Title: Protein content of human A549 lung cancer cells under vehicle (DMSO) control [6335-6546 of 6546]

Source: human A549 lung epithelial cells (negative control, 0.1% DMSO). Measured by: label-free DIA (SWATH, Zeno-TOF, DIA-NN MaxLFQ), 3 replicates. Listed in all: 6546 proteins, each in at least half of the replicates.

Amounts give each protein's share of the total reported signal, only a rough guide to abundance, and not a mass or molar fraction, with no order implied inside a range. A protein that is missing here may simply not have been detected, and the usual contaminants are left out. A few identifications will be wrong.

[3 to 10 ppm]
• AP5B1 (AP-5 complex subunit beta-1)
• APBA3 (Amyloid-beta A4 precursor protein-binding family A member 3)
• ARG1 (Arginase-1)
• ATG4A (Cysteine protease ATG4A)
• B4GALT5 (Beta-1,4-galactosyltransferase 5)
• BICD1 (Protein bicaudal D homolog 1)
• BLTP3A (Bridge-like lipid transfer protein family member 3A)
• BMP1 (Bone morphogenetic protein 1)
• CCNT2 (Cyclin-T2)
• CD82 (CD82 antigen)
• CDAN1 (Codanin-1)
• CDCA8 (Borealin)
• CDS1 (Phosphatidate cytidylyltransferase 1)
• CENPP (Centromere protein P)
• CEP20 (Centrosomal protein 20)
• CEP76 (Centrosomal protein of 76 kDa)
• CERCAM (Inactive glycosyltransferase 25 family member 3)
• CHPF (Chondroitin sulfate synthase 2)
• CLCN5 (H(+)/Cl(-) exchange transporter 5)
• CNTNAP1 (Contactin-associated protein 1)
• COBL (Protein cordon-bleu)
• CORO2A (Coronin-2A)
• CST6 (Cystatin-M)
• CXCL5 (C-X-C motif chemokine 5)
• DAB2IP (Disabled homolog 2-interacting protein)
• DCBLD1 (Discoidin, CUB and LCCL domain-containing protein 1)
• DDX60 (Probable ATP-dependent RNA helicase DDX60)
• DDX60L (Probable ATP-dependent RNA helicase DDX60-like)
• DNAJB9 (DnaJ homolog subfamily B member 9)
• DNASE1L1 (Deoxyribonuclease-1-like 1)
• DYNC2LI1 (Cytoplasmic dynein 2 light intermediate chain 1)
• ELL (RNA polymerase II elongation factor ELL)
• ESPL1 (Separin)
• FAM111B (Serine protease FAM111B)
• FAM210A (Protein FAM210A)
• FBXW9 (F-box/WD repeat-containing protein 9)
• FOSL2 (Fos-related antigen 2)
• FOXC1 (Forkhead box protein C1)
• GDPD1 (Lysophospholipase D GDPD1)
• GGNBP2 (Gametogenetin-binding protein 2)
• GINM1 (Glycoprotein integral membrane protein 1)
• GMIP (GEM-interacting protein)
• GNB5 (Guanine nucleotide-binding protein subunit beta-5)
• GTSE1 (G2 and S phase-expressed protein 1)
• HACD1 (Very-long-chain (3R)-3-hydroxyacyl-CoA dehydratase 1)
• HMGN5 (High mobility group nucleosome-binding domain-containing protein 5)
• HSD3B7 (3 beta-hydroxysteroid dehydrogenase type 7)
• IFT140 (Intraflagellar transport protein 140 homolog)
• IFT56 (Intraflagellar transport protein 56)
• ITFG2 (KICSTOR complex protein ITFG2)
• JOSD2 (Josephin-2)
• KATNBL1 (KATNB1-like protein 1)
• KDM6A (Lysine-specific demethylase 6A)
• KIAA1549 (UPF0606 protein KIAA1549)
• KMT2A (Histone-lysine N-methyltransferase 2A)
• KMT2D (Histone-lysine N-methyltransferase 2D)
• LARP1B (La-related protein 1B)
• LCMT2 (tRNA wybutosine-synthesizing protein 4)
• LCP1 (Plastin-2)
• LIN28B (Protein lin-28 homolog B)
• LRMDA (Leucine-rich melanocyte differentiation-associated protein)
• LZTR1 (Leucine-zipper-like transcriptional regulator 1)
• LZTS2 (Leucine zipper putative tumor suppressor 2)
• MAD2L1BP (MAD2L1-binding protein)
• MAST2 (Microtubule-associated serine/threonine-protein kinase 2)
• MFAP1 (Microfibrillar-associated protein 1)
• MFSD8 (Major facilitator superfamily domain-containing protein 8)
• MIDEAS (Mitotic deacetylase-associated SANT domain protein)
• MLLT3 (Protein AF-9)
• MOSPD1 (Motile sperm domain-containing protein 1)
• MRPS18A (Large ribosomal subunit protein mL66)
• MTNAP1 (Mitochondrial nucleoid-associated protein 1)
• MYO1A (Unconventional myosin-Ia)
• NADK (NAD kinase)
• NCOA6 (Nuclear receptor coactivator 6)
• NDFIP2 (NEDD4 family-interacting protein 2)
• NFIB (Nuclear factor 1 B-type)
• NFRKB (Nuclear factor related to kappa-B-binding protein)
• NGEF (Ephexin-1)
• NPNT (Nephronectin)
• NRG1 (Pro-neuregulin-1, membrane-bound isoform)
• OTUB2 (Ubiquitin thioesterase OTUB2)
• PALM (Paralemmin-1)
• PCED1B (PC-esterase domain-containing protein 1B)
• PCNX3 (Pecanex-like protein 3)
• PDCD2 (Programmed cell death protein 2)
• PERP (p53 apoptosis effector related to PMP-22)
• PEX26 (Peroxisome assembly protein 26)
• PGAP4 (GPI-N-acetylgalactosamine transferase PGAP4)
• PGS1 (CDP-diacylglycerol--glycerol-3-phosphate 3-phosphatidyltransferase, mitochondrial)
• PHF10 (PHD finger protein 10)
• PIAS4 (E3 SUMO-protein ligase PIAS4)
• PLCXD3 (PI-PLC X domain-containing protein 3)
• PLEKHG2 (Pleckstrin homology domain-containing family G member 2)
• PLSCR3 (Phospholipid scramblase 3)
• PRMT9 (Protein arginine N-methyltransferase 9)
• PRR11 (Proline-rich protein 11)
• PRR12 (Proline-rich protein 12)
• PRR14 (Proline-rich protein 14)
• PSEN2 (Presenilin-2)
• PTPRU (Receptor-type tyrosine-protein phosphatase U)
• PTRH1 (Peptidyl-tRNA hydrolase)
• PYGO2 (Pygopus homolog 2)
• PYROXD2 (Pyridine nucleotide-disulfide oxidoreductase domain-containing protein 2)
• QSER1 (Glutamine and serine-rich protein 1)
• RAB43 (Ras-related protein Rab-43)
• RAVER2 (Ribonucleoprotein PTB-binding 2)
• RGPD5 (RANBP2-like and GRIP domain-containing protein 5/6)
• RIN3 (Ras and Rab interactor 3)
• RNASE4 (Ribonuclease 4)
• RND3 (Rho-related GTP-binding protein RhoE)
• RNF130 (E3 ubiquitin-protein ligase RNF130)
• RRN3 (RNA polymerase I-specific transcription initiation factor RRN3)
• RSBN1 (Lysine-specific demethylase 9)
• RUNDC1 (RUN domain-containing protein 1)
• SCEL (Sciellin)
• SELENOF (Selenoprotein F)
• SELENOH (Selenoprotein H)
• SEMA3B (Semaphorin-3B)
• SH3PXD2A (SH3 and PX domain-containing protein 2A)
• SKA3 (Spindle and kinetochore-associated protein 3)
• SLC41A3 (Solute carrier family 41 member 3)
• SLC7A6OS (Probable RNA polymerase II nuclear localization protein SLC7A6OS)
• SLC9A2 (Sodium/hydrogen exchanger 2)
• SMIM7 (Small integral membrane protein 7)
• SMYD2 (N-lysine methyltransferase SMYD2)
• SMYD4 (Protein-lysine N-methyltransferase SMYD4)
• SNX16 (Sorting nexin-16)
• SNX21 (Sorting nexin-21)
• SNX30 (Sorting nexin-30)
• SP110 (Sp110 nuclear body protein)
• STARD13 (StAR-related lipid transfer protein 13)
• SULT1C2 (Sulfotransferase 1C2)
• SYDE1 (Rho GTPase-activating protein SYDE1)
• TAB2 (TGF-beta-activated kinase 1 and MAP3K7-binding protein 2)
• TBC1D7 (TBC1 domain family member 7)
• TENT2 (Poly(A) RNA polymerase GLD2)
• THBD (Thrombomodulin)
• TJAP1 (Tight junction-associated protein 1)
• TNFRSF10D (Tumor necrosis factor receptor superfamily member 10D)
• TNFRSF21 (Tumor necrosis factor receptor superfamily member 21)
• TNS2 (Tensin-2)
• TRAF3IP1 (TRAF3-interacting protein 1)
• TRIML2 (Probable E3 ubiquitin-protein ligase TRIML2)
• TTPAL (Alpha-tocopherol transfer protein-like)
• TXNL4B (Thioredoxin-like protein 4B)
• TYK2 (Non-receptor tyrosine-protein kinase TYK2)
• UBE2J2 (Ubiquitin-conjugating enzyme E2 J2)
• ULK1 (Serine/threonine-protein kinase ULK1)
• ZDHHC18 (Palmitoyltransferase ZDHHC18)
• ZDHHC9 (Palmitoyltransferase ZDHHC9)
• ZHX1 (Zinc fingers and homeoboxes protein 1)
• ZNF460 (Zinc finger protein 460)
• ZNF579 (Zinc finger protein 579)
• ZNF629 (Zinc finger protein 629)

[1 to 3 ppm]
• ABCC5 (ATP-binding cassette sub-family C member 5)
• ABRAXAS1 (BRCA1-A complex subunit Abraxas 1)
• AFM (Afamin)
• AGT (Angiotensinogen)
• AKAP11 (A-kinase anchor protein 11)
• ALKBH8 (tRNA (carboxymethyluridine(34)-5-O)-methyltransferase ALKBH8)
• AP5Z1 (AP-5 complex subunit zeta-1)
• ATAD2B (ATPase family AAA domain-containing protein 2B)
• BTD (Biotinidase)
• CACUL1 (CDK2-associated and cullin domain-containing protein 1)
• CCNL2 (Cyclin-L2)
• CEMIP (Cell migration-inducing and hyaluronan-binding protein)
• CLIP4 (CAP-Gly domain-containing linker protein 4)
• COQ10B (Coenzyme Q-binding protein COQ10 homolog B, mitochondrial)
• DIPK1A (Divergent protein kinase domain 1A)
• DVL3 (Segment polarity protein dishevelled homolog DVL-3)
• FBXO44 (F-box only protein 44)
• GAS2 (Growth arrest-specific protein 2)
• JMJD1C (Probable JmjC domain-containing histone demethylation protein 2C)
• KDM3A (Lysine-specific demethylase 3A)
• KDM4B (Lysine-specific demethylase 4B)
• KIAA0513 (Uncharacterized protein KIAA0513)
• KIF3C (Kinesin-like protein KIF3C)
• LRP12 (Low-density lipoprotein receptor-related protein 12)
• MAN2B2 (Epididymis-specific alpha-mannosidase)
• MED29 (Mediator of RNA polymerase II transcription subunit 29)
• MGAT5 (Alpha-1,6-mannosylglycoprotein 6-beta-N-acetylglucosaminyltransferase A)
• NDUFA7 (NADH dehydrogenase [ubiquinone] 1 alpha subcomplex subunit 7)
• NEK4 (Serine/threonine-protein kinase Nek4)
• OSCP1 (Protein OSCP1)
• PHF1 (PHD finger protein 1)
• PHF21A (PHD finger protein 21A)
• PPP1R12B (Protein phosphatase 1 regulatory subunit 12B)
• PPP2R5B (Serine/threonine-protein phosphatase 2A 56 kDa regulatory subunit beta isoform)
• RAB11FIP2 (Rab11 family-interacting protein 2)
• RAB40C (Ras-related protein Rab-40C)
• RBL2 (Retinoblastoma-like protein 2)
• RWDD2B (RWD domain-containing protein 2B)
• SARG (Specifically androgen-regulated gene protein)
• SFRP1 (Secreted frizzled-related protein 1)
• SGK2 (Serine/threonine-protein kinase Sgk2)
• SLC25A35 (Solute carrier family 25 member 35)
• SLC27A1 (Long-chain fatty acid transport protein 1)
• SLC41A2 (Solute carrier family 41 member 2)
• SMARCD3 (SWI/SNF-related matrix-associated actin-dependent regulator of chromatin subfamily D member 3)
• SPIRE1 (Protein spire homolog 1)
• STK16 (Serine/threonine-protein kinase 16)
• TGFA (Protransforming growth factor alpha)
• TLK2 (Serine/threonine-protein kinase tousled-like 2)
• TMEM143 (Transmembrane protein 143)
• TNFSF9 (Tumor necrosis factor ligand superfamily member 9)
• TP53 (Cellular tumor antigen p53)
• TPK1 (Thiamine pyrophosphokinase 1)
• TRAFD1 (TRAF-type zinc finger domain-containing protein 1)
• UPF3B (Regulator of nonsense transcripts 3B)
• ZNF268 (Zinc finger protein 268)

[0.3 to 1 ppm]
• SLC43A2 (Large neutral amino acids transporter small subunit 4)